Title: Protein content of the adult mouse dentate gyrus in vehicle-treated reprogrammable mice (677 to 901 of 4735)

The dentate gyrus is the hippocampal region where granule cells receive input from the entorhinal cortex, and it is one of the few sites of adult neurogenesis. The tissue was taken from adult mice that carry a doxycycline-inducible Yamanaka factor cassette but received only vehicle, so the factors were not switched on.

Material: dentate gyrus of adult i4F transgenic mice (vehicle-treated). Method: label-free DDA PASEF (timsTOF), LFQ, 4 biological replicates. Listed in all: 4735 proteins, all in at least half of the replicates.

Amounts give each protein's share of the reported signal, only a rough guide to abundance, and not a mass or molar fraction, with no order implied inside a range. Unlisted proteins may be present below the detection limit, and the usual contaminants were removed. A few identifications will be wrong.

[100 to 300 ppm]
gene	description
Abhd12	Lysophosphatidylserine lipase ABHD12
Abracl	Costars family protein ABRACL
Acaa2	3-ketoacyl-CoA thiolase, mitochondrial
Acadsb	Short/branched chain specific acyl-CoA dehydrogenase, mitochondrial
Acadvl	Very long-chain specific acyl-CoA dehydrogenase, mitochondrial
Acly	ATP-citrate synthase
Acot2	Acyl-coenzyme A thioesterase 2, mitochondrial
Adam11	Disintegrin and metalloproteinase domain-containing protein 11
Adss2	Adenylosuccinate synthetase isozyme 2
Afg3l2	Mitochondrial inner membrane m-AAA protease component AFG3L2
Agap2	Arf-GAP with GTPase, ANK repeat and PH domain-containing protein 2
Agk	Acylglycerol kinase, mitochondrial
Ak3	GTP:AMP phosphotransferase AK3, mitochondrial
Ak5	Adenylate kinase isoenzyme 5
Alb	Albumin
Aldh1l1	Cytosolic 10-formyltetrahydrofolate dehydrogenase
Alg2	Alpha-1,3/1,6-mannosyltransferase ALG2
Ank3	Ankyrin 3, epithelial
Anxa11	Annexin A11
Anxa6	Annexin A6
Ap1m1	AP-1 complex subunit mu-1
Ap3b2	AP-3 complex subunit beta-2
Ap3m2	AP-3 complex subunit mu-2
Apoa1	Apolipoprotein A-I
Arpc2	Actin-related protein 2/3 complex subunit 2
Atic	Bifunctional purine biosynthesis protein ATIC
Atp1b3	Sodium/potassium-transporting ATPase subunit beta-3
Atp2b4	Plasma membrane calcium-transporting ATPase 4
Basp1	Brain acid soluble protein 1
Cacna1e	Voltage-dependent R-type calcium channel subunit alpha-1E
Cacnb1	Voltage-dependent L-type calcium channel subunit beta-1
Cadm1	Cell adhesion molecule 1
Camk2d	calcium/calmodulin-dependent protein kinase
Camlg	Guided entry of tail-anchored proteins factor CAMLG
Ccny	Cyclin-Y
Cd200	OX-2 membrane glycoprotein
Cdc42ep4	Cdc42 effector protein 4
Cdh13	Cadherin-13
Cnpy2	Protein canopy homolog 2
Cops4	COP9 signalosome complex subunit 4
Cops7a	COP9 signalosome complex subunit 7a
Coq3	Ubiquinone biosynthesis O-methyltransferase, mitochondrial
Crym	Ketimine reductase mu-crystallin
Ctbp1	C-terminal-binding protein 1
Ctnna2	Catenin alpha-2
Cyria	CYFIP-related Rac1 interactor A
Dbn1	Drebrin
Dctn4	Dynactin subunit 4
Ddx3x/D1Pas1	ATP-dependent RNA helicase DDX3X
Dgkb	Diacylglycerol kinase beta
Dgkh	Diacylglycerol kinase eta
Dgki	Diacylglycerol kinase iota
Dnaja2	DnaJ homolog subfamily A member 2
Dpysl5	Dihydropyrimidinase-related protein 5
Dync1li1	Cytoplasmic dynein 1 light intermediate chain 1
Eef1d	Elongation factor 1-delta
Ehhadh	Peroxisomal bifunctional enzyme
Eif2s1	Eukaryotic translation initiation factor 2 subunit 1
Erc2	ERC protein 2
Erp29	Endoplasmic reticulum resident protein 29
Fahd2a	Oxaloacetate tautomerase Fahd2a, mitochondrial
Fam163b	Protein FAM163B
Farp1	FERM, ARHGEF and pleckstrin domain-containing protein 1
Farsa	Phenylalanine--tRNA ligase alpha subunit
Gabbr2	Gamma-aminobutyric acid type B receptor subunit 2
Gabrb3	Gamma-aminobutyric acid receptor subunit beta-3
Gad2	Glutamate decarboxylase 2
Gdap1l1	Ganglioside-induced differentiation-associated protein 1-like 1
Gmfb	Glia maturation factor beta
Gmps	GMP synthase [glutamine-hydrolyzing]
Gnb5	Guanine nucleotide-binding protein subunit beta-5
Gpc1	Glypican-1
Gphn	Gephyrin
Grb2	Growth factor receptor-bound protein 2
Gria2	Glutamate receptor 2
Grin1	Glutamate receptor ionotropic, NMDA 1
Grin2a	Glutamate receptor ionotropic, NMDA 2A
Gsk3b	Glycogen synthase kinase-3 beta
Hdgf	Hepatoma-derived growth factor
Hdgfl3	Hepatoma-derived growth factor-related protein 3
Hdhd2	Haloacid dehalogenase-like hydrolase domain-containing protein 2
Hdlbp	Vigilin
Higd1a	HIG1 domain family member 1A, mitochondrial
Hint2	Adenosine 5'-monophosphoramidase HINT2
Hnrnpa0	Heterogeneous nuclear ribonucleoprotein A0
Hnrnpa3	Heterogeneous nuclear ribonucleoprotein A3
Hnrnpc	Heterogeneous nuclear ribonucleoproteins C1/C2
Hnrnph2	Heterogeneous nuclear ribonucleoprotein H2
Hnrnpll	Heterogeneous nuclear ribonucleoprotein L-like
Hnrnpr	Heterogeneous nuclear ribonucleoprotein Q
Hpcal4	Hippocalcin-like protein 4
Hspa1a/Hspa1b	Heat shock 70 kDa protein 1A
Hspa2	Heat shock-related 70 kDa protein 2
Isoc2a	Isochorismatase domain-containing protein 2A
Itpka	Inositol-trisphosphate 3-kinase A
Itsn1	Intersectin-1
Kcnab2	Voltage-gated potassium channel subunit beta-2
Kctd16	BTB/POZ domain-containing protein KCTD16
Kif3b	Kinesin-like protein KIF3B
Kit	Mast/stem cell growth factor receptor Kit
Lancl2	LanC-like protein 2
Lonp1	Lon protease homolog, mitochondrial
Lrrc47	Leucine-rich repeat-containing protein 47
Lrrc59	Leucine-rich repeat-containing protein 59
Maob	Amine oxidase [flavin-containing] B
Map2k4	Dual specificity mitogen-activated protein kinase kinase 4
Map4	Microtubule-associated protein 4
Marcksl1	MARCKS-related protein
Micu3	Calcium uptake protein 3, mitochondrial
Mpst	3-mercaptopyruvate sulfurtransferase
Mras	Ras-related protein M-Ras
Mtch1	Mitochondrial carrier homolog 1
Mtcl3	Microtubule cross-linking factor 3
Mtfp1	Mitochondrial fission process protein 1
Myh10	Myosin-10
Nap1l4	Nucleosome assembly protein 1-like 4
Ncan	Neurocan core protein
Ndufa1	NADH dehydrogenase [ubiquinone] 1 alpha subcomplex subunit 1
Ndufa11	NADH dehydrogenase [ubiquinone] 1 alpha subcomplex subunit 11
Ndufb3	NADH dehydrogenase [ubiquinone] 1 beta subcomplex subunit 3
Ndufb8	NADH dehydrogenase [ubiquinone] 1 beta subcomplex subunit 8, mitochondrial
Nefh	Neurofilament heavy polypeptide
Nipsnap2	Protein NipSnap homolog 2
Nmt1	Glycylpeptide N-tetradecanoyltransferase 1
Npepps	Puromycin-sensitive aminopeptidase
Nt5c	5'(3')-deoxyribonucleotidase, cytosolic type
Nucb1	Nucleobindin-1
Oat	Ornithine aminotransferase, mitochondrial
Oga	Protein O-GlcNAcase
Ogt	UDP-N-acetylglucosamine--peptide N-acetylglucosaminyltransferase 110 kDa subunit
Pacsin2	Protein kinase C and casein kinase substrate in neurons protein 2
Pafah1b2	Platelet-activating factor acetylhydrolase IB subunit alpha2
Pck2	Phosphoenolpyruvate carboxykinase [GTP], mitochondrial
Pdcd5	Programmed cell death protein 5
Pdcd6ip	Programmed cell death 6-interacting protein
Pdia6	Protein disulfide-isomerase A6
Pdxk	Pyridoxal kinase
Pgls	6-phosphogluconolactonase
Phyhipl	Phytanoyl-CoA hydroxylase-interacting protein-like
Pin1	Peptidyl-prolyl cis-trans isomerase NIMA-interacting 1
Pitpnm2	Membrane-associated phosphatidylinositol transfer protein 2
Plec	Plectin
Plxna4	Plexin-A4
Pmm1	Phosphomannomutase 1
Ppif	Peptidyl-prolyl cis-trans isomerase F, mitochondrial
Ppm1e	Protein phosphatase 1E
Ppp1r1a	Protein phosphatase 1 regulatory subunit 1A
Prkar2b	cAMP-dependent protein kinase type II-beta regulatory subunit
Prpf8	Pre-mRNA-processing-splicing factor 8
Prpsap1	Phosphoribosyl pyrophosphate synthase-associated protein 1
Psat1	Phosphoserine aminotransferase
Psmd11	26S proteasome non-ATPase regulatory subunit 11
Psmd14	26S proteasome non-ATPase regulatory subunit 14
Psmd4	26S proteasome non-ATPase regulatory subunit 4
Psmd5	26S proteasome non-ATPase regulatory subunit 5
Ptpa	Serine/threonine-protein phosphatase 2A activator
Ptpn11	Tyrosine-protein phosphatase non-receptor type 11
Ptpra	Receptor-type tyrosine-protein phosphatase alpha
Ptprz1	Receptor-type tyrosine-protein phosphatase zeta
Pycr2	Pyrroline-5-carboxylate reductase 2
Rab5a	Ras-related protein Rab-5A
Rab5b	Ras-related protein Rab-5B
Rab5c	Ras-related protein Rab-5C
Rab6a	Ras-related protein Rab-6A
Rala	Ras-related protein Ral-A
Rap1a	Ras-related protein Rap-1A
Rapgef2	Rap guanine nucleotide exchange factor 2
Relch	RAB11-binding protein RELCH
Rimbp2	RIMS-binding protein 2
Rims1	Regulating synaptic membrane exocytosis protein 1
Rnf40	E3 ubiquitin-protein ligase BRE1B
Rpl10a	Large ribosomal subunit protein uL1
Rpl14	Large ribosomal subunit protein eL14
Rpl18	Large ribosomal subunit protein eL18
Rpl22	Large ribosomal subunit protein eL22
Rpl24	Large ribosomal subunit protein eL24
Rpl30	Large ribosomal subunit protein eL30
Rpl6	Large ribosomal subunit protein eL6
Rps13	Small ribosomal subunit protein uS15
Rps3	Small ribosomal subunit protein uS3
Rps6	Small ribosomal subunit protein eS6
Rtcb	RNA-splicing ligase RtcB homolog
Rtn4	Reticulon-4
Ryr2	Ryanodine receptor 2
Sbf1	Myotubularin-related protein 5
Scg2	Secretogranin-2
Sdhb	Succinate dehydrogenase [ubiquinone] iron-sulfur subunit, mitochondrial
Sec22b	Vesicle-trafficking protein SEC22b
Setd7	Histone-lysine N-methyltransferase SETD7
Sh3glb1	Endophilin-B1
Shank2	SH3 and multiple ankyrin repeat domains protein 2
Slc25a18	Mitochondrial glutamate carrier 2
Slc25a46	Mitochondrial outer membrane protein SLC25A46
Slc27a1	Long-chain fatty acid transport protein 1
Slc2a13	Proton myo-inositol cotransporter
Slc30a3	Probable proton-coupled zinc antiporter SLC30A3
Slc7a14	Solute carrier family 7 member 14
Snta1	Alpha-1-syntrophin
Sptb	Spectrin beta chain, erythrocytic
Srr	Serine racemase
Stoml2	Stomatin-like protein 2, mitochondrial
Strap	Serine-threonine kinase receptor-associated protein
Stx1a	Syntaxin-1A
Stxbp5l	Syntaxin-binding protein 5-like
Sv2b	Synaptic vesicle glycoprotein 2B
Svip	Small VCP/p97-interacting protein
Taldo1	Transaldolase
Tardbp	TAR DNA-binding protein 43
Tns1	Tensin-1
Tomm22	Mitochondrial import receptor subunit TOM22 homolog
Tomm40	Mitochondrial import receptor subunit TOM40 homolog
Tpp2	Tripeptidyl-peptidase 2
Tpt1	Translationally-controlled tumor protein
Twf2	Twinfilin-2
Txndc5	Thioredoxin domain-containing protein 5
Ube2d3/Ube2d2	Ubiquitin-conjugating enzyme E2 D3
Ube2n	Ubiquitin-conjugating enzyme E2 N
Ubxn6	UBX domain-containing protein 6
Ugp2	UTP--glucose-1-phosphate uridylyltransferase
Uqcrq	Cytochrome b-c1 complex subunit 8
Vamp1	Vesicle-associated membrane protein 1
Vim	Vimentin
Wars1	Tryptophan--tRNA ligase, cytoplasmic
Xk	Endoplasmic reticulum membrane adapter protein XK
Xpnpep1	Xaa-Pro aminopeptidase 1